== rpsB – Small ribosomal subunit protein uS2, Bacillus subtilis ==

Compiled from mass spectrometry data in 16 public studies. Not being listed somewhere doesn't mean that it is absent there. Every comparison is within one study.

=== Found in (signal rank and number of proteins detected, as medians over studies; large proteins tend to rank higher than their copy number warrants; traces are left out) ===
- pellicle biofilm; rank 35 of 2500 (1 study)
- cultured cells; rank 46 of 1600 (9 studies, middle half 24 to 63)
- spores; rank 76 of 1500 (2 studies, 75 to 76)
- spores and germinating cells; rank 290 of 1500 (1 study)

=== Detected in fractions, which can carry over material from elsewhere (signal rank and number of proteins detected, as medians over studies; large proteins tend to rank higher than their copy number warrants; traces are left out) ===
- cultured cells, soluble fraction; rank 10 of 1700 (1 study)
- cultured cells, cytosol; rank 40 of 930 (2 studies, 16 to 64)
- cultured cells, culture medium; rank 270 of 1300 (1 study)

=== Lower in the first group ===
- 3% ethanol (60 min) vs untreated, in Bacillus subtilis PY79 wild-type cells: 1.6× (n=3)
- 3% ethanol (60 min) vs untreated, in stressosome deletion strain, in Bacillus subtilis PY79 cells with clean deletion of rsbRA-rsbS and all other stressosome components: 1.9× (n=3)
- 3% ethanol (60 min) vs untreated, in rsbRA/rsbS stop-codon strain, in Bacillus subtilis PY79 cells with stop codons in rsbRA and rsbS and deletion of other stressosome components: 1.7× (n=3)
- 60 min at 54 °C vs before heat shock, ymcA deletion, in Bacillus subtilis cultures grown in LB medium at 37 °C: 1.6× (n=3)
- transition phase vs late exponential phase, wild type, in Bacillus subtilis 168 cells grown in LB: 2× (n=4)